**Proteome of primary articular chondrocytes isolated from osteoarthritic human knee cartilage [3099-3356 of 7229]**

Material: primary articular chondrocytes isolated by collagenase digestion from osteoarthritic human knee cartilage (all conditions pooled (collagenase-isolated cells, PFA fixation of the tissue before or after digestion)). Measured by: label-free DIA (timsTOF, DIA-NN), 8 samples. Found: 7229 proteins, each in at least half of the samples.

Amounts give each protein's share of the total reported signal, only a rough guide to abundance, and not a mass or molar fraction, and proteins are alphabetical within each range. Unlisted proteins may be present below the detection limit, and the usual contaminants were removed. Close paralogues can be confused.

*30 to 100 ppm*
ABCD1 (ATP-binding cassette sub-family D member 1) [P33897]; ABI2 (Abl interactor 2) [Q9NYB9]; ACACA (Acetyl-CoA carboxylase 1) [Q13085]; ADD1 (Alpha-adducin) [P35611]; ADISSP (Adipose-secreted signaling protein) [Q9GZN8]; AGFG2 (Arf-GAP domain and FG repeat-containing protein 2) [O95081]; AGPAT5 (1-acyl-sn-glycerol-3-phosphate acyltransferase epsilon) [Q9NUQ2]; APPL2 (DCC-interacting protein 13-beta) [Q8NEU8]; ARAF (Serine/threonine-protein kinase A-Raf) [P10398].
ATL1 (Atlastin-1) [Q8WXF7]; B3GNT9 (UDP-GlcNAc:betaGal beta-1,3-N-acetylglucosaminyltransferase 9) [Q6UX72]; BCKDHB (2-oxoisovalerate dehydrogenase subunit beta, mitochondrial) [P21953]; BCL10 (B-cell lymphoma/leukemia 10) [O95999]; BLOC1S5 (Biogenesis of lysosome-related organelles complex 1 subunit 5) [Q8TDH9]; CC2D1A (Coiled-coil and C2 domain-containing protein 1A) [Q6P1N0]; CCDC97 (Coiled-coil domain-containing protein 97) [Q96F63]; CCZ1B/CCZ1 (Vacuolar fusion protein CCZ1 homolog B) [P86790]; CEBPB (CCAAT/enhancer-binding protein beta) [P17676].
COX7A2 (Cytochrome c oxidase subunit 7A2, mitochondrial) [P14406]; CSTF2T (Cleavage stimulation factor subunit 2 tau variant) [Q9H0L4]; CUL4A (Cullin-4A) [Q13619]; DBN1 (Drebrin) [Q16643]; DDX24 (ATP-dependent RNA helicase DDX24) [Q9GZR7]; DHX30 (ATP-dependent RNA helicase DHX30) [Q7L2E3]; DHX32 (Putative pre-mRNA-splicing factor ATP-dependent RNA helicase DHX32) [Q7L7V1]; DHX38 (Pre-mRNA-splicing factor ATP-dependent RNA helicase PRP16) [Q92620]; EFHD1 (EF-hand domain-containing protein D1) [Q9BUP0].
EGR1 (Early growth response protein 1) [P18146]; EHBP1L1 (EH domain-binding protein 1-like protein 1) [Q8N3D4]; EIPR1 (EARP and GARP complex-interacting protein 1) [Q53HC9]; EMG1 (Ribosomal RNA small subunit methyltransferase NEP1) [Q92979]; EXTL2 (Exostosin-like 2) [Q9UBQ6]; FAM177A1 (Protein FAM177A1) [Q8N128]; FCHO2 (F-BAR domain only protein 2) [Q0JRZ9]; FRY (Protein furry homolog) [Q5TBA9]; GM2A (Ganglioside GM2 activator) [P17900].
GORASP1 (Golgi reassembly-stacking protein 1) [Q9BQQ3]; GSDMD (Gasdermin-D) [P57764]; GTF2A1 (Transcription initiation factor IIA subunit 1) [P52655]; HAT1 (Histone acetyltransferase type B catalytic subunit) [O14929]; HMOX2 (Heme oxygenase 2) [P30519]; HTRA3 (Serine protease HTRA3) [P83110]; IBA57 (Iron-sulfur cluster assembly factor IBA57, mitochondrial) [Q5T440]; IDE (Insulin-degrading enzyme) [P14735]; INTS11 (Integrator complex subunit 11) [Q5TA45].
IRGQ (Immunity-related GTPase family Q protein) [Q8WZA9]; IRS2 (Insulin receptor substrate 2) [Q9Y4H2]; MAP1A (Microtubule-associated protein 1A) [P78559]; MBD2 (Methyl-CpG-binding domain protein 2) [Q9UBB5]; MEAK7 (MTOR-associated protein MEAK7) [Q6P9B6]; MINK1 (Misshapen-like kinase 1) [Q8N4C8]; MIX23 (Protein MIX23) [Q4VC31]; MRGPRF (Mas-related G-protein coupled receptor member F) [Q96AM1]; MTMR3 (Phosphatidylinositol-3,5-bisphosphate 3-phosphatase MTMR3) [Q13615].
NIPSNAP3B (Protein NipSnap homolog 3B) [Q9BS92]; NUBP1 (Cytosolic Fe-S cluster assembly factor NUBP1) [P53384]; OSBPL10 (Oxysterol-binding protein-related protein 10) [Q9BXB5]; PALLD (Palladin) [Q8WX93]; PDS5A (Sister chromatid cohesion protein PDS5 homolog A) [Q29RF7]; PLCD4 (1-phosphatidylinositol 4,5-bisphosphate phosphodiesterase delta-4) [Q9BRC7]; PLGRKT (Plasminogen receptor (KT)) [Q9HBL7]; PLRG1 (Pleiotropic regulator 1) [O43660]; PNO1 (RNA-binding protein PNO1) [Q9NRX1].
PPIE (Peptidyl-prolyl cis-trans isomerase E) [Q9UNP9]; PPIF (Peptidyl-prolyl cis-trans isomerase F, mitochondrial) [P30405]; PPP1R21 (Protein phosphatase 1 regulatory subunit 21) [Q6ZMI0]; PTP4A1 (Protein tyrosine phosphatase type IVA 1) [Q93096]; PTPRM (Receptor-type tyrosine-protein phosphatase mu) [P28827]; RAB32 (Ras-related protein Rab-32) [Q13637]; RGS10 (Regulator of G-protein signaling 10) [O43665]; RIOX2 (Ribosomal oxygenase 2) [Q8IUF8]; RRP12 (RRP12-like protein) [Q5JTH9].
RUNX1 (Runt-related transcription factor 1) [Q01196]; SLC30A1 (Proton-coupled zinc antiporter SLC30A1) [Q9Y6M5]; SLC35A4 (SLC35A4 upstream open reading frame protein) [L0R6Q1]; SOAT1 (Sterol O-acyltransferase 1) [P35610]; SPAG7 (Sperm-associated antigen 7) [O75391]; STK24 (Serine/threonine-protein kinase 24) [Q9Y6E0]; SUPT6H (Transcription elongation factor SPT6) [Q7KZ85]; TEX10 (Testis-expressed protein 10) [Q9NXF1]; THEM6 (Protein THEM6) [Q8WUY1].
THY1 (Thy-1 membrane glycoprotein) [P04216]; TIAM2 (Rho guanine nucleotide exchange factor TIAM2) [Q8IVF5]; TMEM181 (Transmembrane protein 181) [Q9P2C4]; TMEM231 (Transmembrane protein 231) [Q9H6L2]; TRADD (Tumor necrosis factor receptor type 1-associated DEATH domain protein) [Q15628]; TRAF1 (TNF receptor-associated factor 1) [Q13077]; TRAPPC4 (Trafficking protein particle complex subunit 4) [Q9Y296]; TRMT5 (tRNA (guanine(37)-N(1))-methyltransferase) [Q32P41]; TTC5 (Tetratricopeptide repeat protein 5) [Q8N0Z6].
UBE4A (Ubiquitin conjugation factor E4 A) [Q14139]; UBL4A (Ubiquitin-like protein 4A) [P11441]; VASN (Vasorin) [Q6EMK4]; WASH6P (WAS protein family homolog 6) [Q9NQA3]; WDR45 (WD repeat domain phosphoinositide-interacting protein 4) [Q9Y484]; ZFP36L2 (mRNA decay activator protein ZFP36L2) [P47974]; ZNF318 (Zinc finger protein 318) [Q5VUA4]; ZNF687 (Zinc finger protein 687) [Q8N1G0]; ZW10 (Centromere/kinetochore protein zw10 homolog) [O43264].

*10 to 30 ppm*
ABCF3 (ATP-binding cassette sub-family F member 3) [Q9NUQ8]; ABHD12 (Lysophosphatidylserine lipase ABHD12) [Q8N2K0]; ABHD16A (Phosphatidylserine lipase ABHD16A) [O95870]; ACAD9 (Complex I assembly factor ACAD9, mitochondrial) [Q9H845]; AEBP1 (Adipocyte enhancer-binding protein 1) [Q8IUX7]; AGAP3 (Arf-GAP with GTPase, ANK repeat and PH domain-containing protein 3) [Q96P47]; AHCTF1 (Protein ELYS) [Q8WYP5]; AHCYL2 (Adenosylhomocysteinase 3) [Q96HN2]; AKAP9 (A-kinase anchor protein 9) [Q99996]; ALKBH5 (RNA demethylase ALKBH5) [Q6P6C2]; APOOL (MICOS complex subunit MIC27) [Q6UXV4]; ARHGAP21 (Rho GTPase-activating protein 21) [Q5T5U3]; ARHGEF12 (Rho guanine nucleotide exchange factor 12) [Q9NZN5]; ARID4B (AT-rich interactive domain-containing protein 4B) [Q4LE39]; ASCC3 (Activating signal cointegrator 1 complex subunit 3) [Q8N3C0]; ATAD1 (Outer mitochondrial transmembrane helix translocase) [Q8NBU5]; ATP6V0A1 (V-type proton ATPase 116 kDa subunit a 1) [Q93050]; B3GLCT (Beta-1,3-glucosyltransferase) [Q6Y288]; BABAM1 (BRISC and BRCA1-A complex member 1) [Q9NWV8]; BAIAP2 (BAR/IMD domain-containing adapter protein 2) [Q9UQB8]; BBS1 (BBSome complex member BBS1) [Q8NFJ9]; BNIP1 (Vesicle transport protein SEC20) [Q12981]; BORCS5 (BLOC-1-related complex subunit 5) [Q969J3].
BUD23 (18S rRNA (guanine-N(7))-methyltransferase) [O43709]; CCDC88A (Girdin) [Q3V6T2]; CETN2 (Centrin-2) [P41208]; CGGBP1 (CGG triplet repeat-binding protein 1) [Q9UFW8]; CIAPIN1 (Anamorsin) [Q6FI81]; CLIP1 (CAP-Gly domain-containing linker protein 1) [P30622]; CLPX (ATP-dependent clpX-like chaperone, mitochondrial) [O76031]; COG8 (Conserved oligomeric Golgi complex subunit 8) [Q96MW5]; CUL4B (Cullin-4B) [Q13620]; CUL7 (Cullin-7) [Q14999]; CYB5A (Cytochrome b5) [P00167]; DDX19B (ATP-dependent RNA helicase DDX19B) [Q9UMR2]; DERL2 (Derlin-2) [Q9GZP9]; DGKA (Diacylglycerol kinase alpha) [P23743]; DIP2B (Disco-interacting protein 2 homolog B) [Q9P265]; DIPK2A (Divergent protein kinase domain 2A) [Q8NDZ4]; DPF2 (Zinc finger protein ubi-d4) [Q92785]; DPP9 (Dipeptidyl peptidase 9) [Q86TI2]; EEFSEC (Selenocysteine-specific elongation factor) [P57772]; ELP3 (Elongator complex protein 3) [Q9H9T3]; ENY2 (Transcription and mRNA export factor ENY2) [Q9NPA8]; EXOSC5 (Exosome complex component RRP46) [Q9NQT4]; FADD (FAS-associated death domain protein) [Q13158].
FBXO30 (F-box only protein 30) [Q8TB52]; FCHSD1 (F-BAR and double SH3 domains protein 1) [Q86WN1]; FGGY (FGGY carbohydrate kinase domain-containing protein) [Q96C11]; FMR1 (Fragile X messenger ribonucleoprotein 1) [Q06787]; FN3K (Fructosamine-3-kinase) [Q9H479]; FOSL2 (Fos-related antigen 2) [P15408]; FTSJ3 (pre-rRNA 2'-O-ribose RNA methyltransferase FTSJ3) [Q8IY81]; FUNDC2 (FUN14 domain-containing protein 2) [Q9BWH2]; GALNT10 (Polypeptide N-acetylgalactosaminyltransferase 10) [Q86SR1]; GALNT4 (Polypeptide N-acetylgalactosaminyltransferase 4) [Q8N4A0]; GHITM (Growth hormone-inducible transmembrane protein) [Q9H3K2]; GOPC (Golgi-associated PDZ and coiled-coil motif-containing protein) [Q9HD26]; GPKOW (G-patch domain and KOW motifs-containing protein) [Q92917]; IDI1 (Isopentenyl-diphosphate Delta-isomerase 1) [Q13907]; IFT172 (Intraflagellar transport protein 172 homolog) [Q9UG01]; IP6K1 (Inositol hexakisphosphate kinase 1) [Q92551]; IRF2BP1 (Interferon regulatory factor 2-binding protein 1) [Q8IU81]; ITCH (E3 ubiquitin-protein ligase Itchy homolog) [Q96J02]; KCMF1 (E3 ubiquitin-protein ligase KCMF1) [Q9P0J7]; LRRC40 (Leucine-rich repeat-containing protein 40) [Q9H9A6]; MEPCE (7SK snRNA methylphosphate capping enzyme) [Q7L2J0]; METAP1 (Methionine aminopeptidase 1) [P53582]; MOB2 (MOB kinase activator 2) [Q70IA6].
MSRA (Mitochondrial peptide methionine sulfoxide reductase) [Q9UJ68]; MSTO1 (Protein misato homolog 1) [Q9BUK6]; MTMR9 (Myotubularin-related protein 9) [Q96QG7]; MTX2 (Metaxin-2) [O75431]; NCBP1 (Nuclear cap-binding protein subunit 1) [Q09161]; NDUFA4L2 (NADH dehydrogenase [ubiquinone] 1 alpha subcomplex subunit 4-like 2) [Q9NRX3]; NDUFB8 (NADH dehydrogenase [ubiquinone] 1 beta subcomplex subunit 8, mitochondrial) [O95169]; NELFA (Negative elongation factor A) [Q9H3P2]; NELFB (Negative elongation factor B) [Q8WX92]; NF2 (Merlin) [P35240]; NLN (Neurolysin, mitochondrial) [Q9BYT8]; NOL3 (Nucleolar protein 3) [O60936]; NOLC1 (Nucleolar and coiled-body phosphoprotein 1) [Q14978]; NOTCH2 (Neurogenic locus notch homolog protein 2) [Q04721]; NRF1 (Nuclear respiratory factor 1) [Q16656]; NUP35 (Nucleoporin NUP35) [Q8NFH5]; NUP58 (Nucleoporin p58/p45) [Q9BVL2]; NUP62 (Nuclear pore glycoprotein p62) [P37198]; OTUD7B (OTU domain-containing protein 7B) [Q6GQQ9]; P3H2 (Prolyl 3-hydroxylase 2) [Q8IVL5]; PCCB (Propionyl-CoA carboxylase beta chain, mitochondrial) [P05166]; PDP1 ([Pyruvate dehydrogenase [acetyl-transferring]]-phosphatase 1, mitochondrial) [Q9P0J1]; PID1 (PTB-containing, cubilin and LRP1-interacting protein) [Q7Z2X4].
PIGK (GPI-anchor transamidase) [Q92643]; PIGO (GPI ethanolamine phosphate transferase 3, catalytic subunit) [Q8TEQ8]; PIP4K2B (Phosphatidylinositol 5-phosphate 4-kinase type-2 beta) [P78356]; PKN2 (Serine/threonine-protein kinase N2) [Q16513]; PLAA (Phospholipase A-2-activating protein) [Q9Y263]; PM20D2 (Xaa-Arg dipeptidase) [Q8IYS1]; PNKP (Bifunctional polynucleotide phosphatase/kinase) [Q96T60]; PODNL1 (Podocan-like protein 1) [Q6PEZ8]; POLR2G (DNA-directed RNA polymerase II subunit RPB7) [P62487]; POLR2I (DNA-directed RNA polymerase II subunit RPB9) [P36954]; PPCS (Phosphopantothenate--cysteine ligase) [Q9HAB8]; PPIP5K2 (Inositol hexakisphosphate and diphosphoinositol-pentakisphosphate kinase 2) [O43314]; PPM1B (Protein phosphatase 1B) [O75688]; PPP1R13L (RelA-associated inhibitor) [Q8WUF5]; PPP2R5E (Serine/threonine-protein phosphatase 2A 56 kDa regulatory subunit epsilon isoform) [Q16537]; PRPF3 (U4/U6 small nuclear ribonucleoprotein Prp3) [O43395]; PSMG2 (Proteasome assembly chaperone 2) [Q969U7]; PTPN12 (Tyrosine-protein phosphatase non-receptor type 12) [Q05209]; PTPRA (Receptor-type tyrosine-protein phosphatase alpha) [P18433]; PUDP (Pseudouridine-5'-phosphatase) [Q08623]; PWP1 (Periodic tryptophan protein 1 homolog) [Q13610]; Q6ZSR9 (Uncharacterized protein FLJ45252); RAB12 (Ras-related protein Rab-12) [Q6IQ22].
RAB35 (Ras-related protein Rab-35) [Q15286]; RANBP9 (Ran-binding protein 9) [Q96S59]; RAVER1 (Ribonucleoprotein PTB-binding 1) [Q8IY67]; RHBDD2 (Rhomboid domain-containing protein 2) [Q6NTF9]; RPL7L1 (Ribosomal protein uL30-like) [Q6DKI1]; SAMD4A (Protein Smaug homolog 1) [Q9UPU9]; SAMD9L (Sterile alpha motif domain-containing protein 9-like) [Q8IVG5]; SBF1 (Myotubularin-related protein 5) [O95248]; SCAF8 (SR-related and CTD-associated factor 8) [Q9UPN6]; SDF2 (Stromal cell-derived factor 2) [Q99470]; SIN3A (Paired amphipathic helix protein Sin3a) [Q96ST3]; SLC38A10 (Solute carrier family 38 member 10) [Q9HBR0]; SLC5A3 (Sodium/myo-inositol cotransporter) [P53794]; SMARCB1 (SWI/SNF-related matrix-associated actin-dependent regulator of chromatin subfamily B member 1) [Q12824]; SNX33 (Sorting nexin-33) [Q8WV41]; SPATS2L (SPATS2-like protein) [Q9NUQ6]; SPRYD4 (SPRY domain-containing protein 4) [Q8WW59]; SREK1 (Splicing regulatory glutamine/lysine-rich protein 1) [Q8WXA9]; SRGAP1 (SLIT-ROBO Rho GTPase-activating protein 1) [Q7Z6B7]; SRGAP2 (SLIT-ROBO Rho GTPase-activating protein 2) [O75044]; STEAP2 (Metalloreductase STEAP2) [Q8NFT2]; STON2 (Stonin-2) [Q8WXE9]; SYVN1 (E3 ubiquitin-protein ligase synoviolin) [Q86TM6].
TCEAL2 (Transcription elongation factor A protein-like 2) [Q9H3H9]; TCOF1 (Treacle protein) [Q13428]; TERF2IP (Telomeric repeat-binding factor 2-interacting protein 1) [Q9NYB0]; THTPA (Thiamine-triphosphatase) [Q9BU02]; TIMM44 (Mitochondrial import inner membrane translocase subunit TIM44) [O43615]; TMED3 (Transmembrane emp24 domain-containing protein 3) [Q9Y3Q3]; TMEM63A (Mechanosensitive cation channel TMEM63A) [O94886]; TPM2 (Tropomyosin beta chain) [P07951]; TRAPPC5 (Trafficking protein particle complex subunit 5) [Q8IUR0]; TRIP6 (Thyroid receptor-interacting protein 6) [Q15654]; TSPAN9 (Tetraspanin-9) [O75954]; TUBGCP3 (Gamma-tubulin complex component 3) [Q96CW5]; TUSC2 (Tumor suppressor candidate 2) [O75896]; TXNDC15 (Thioredoxin domain-containing protein 15) [Q96J42]; UACA (Uveal autoantigen with coiled-coil domains and ankyrin repeats) [Q9BZF9]; UBE3A (Ubiquitin-protein ligase E3A) [Q05086]; USP24 (Ubiquitin carboxyl-terminal hydrolase 24) [Q9UPU5]; YIF1B (Protein YIF1B) [Q5BJH7]; ZC3H15 (Zinc finger CCCH domain-containing protein 15) [Q8WU90]; ZFP36L1 (mRNA decay activator protein ZFP36L1) [Q07352]; ZFX (Zinc finger X-chromosomal protein) [P17010].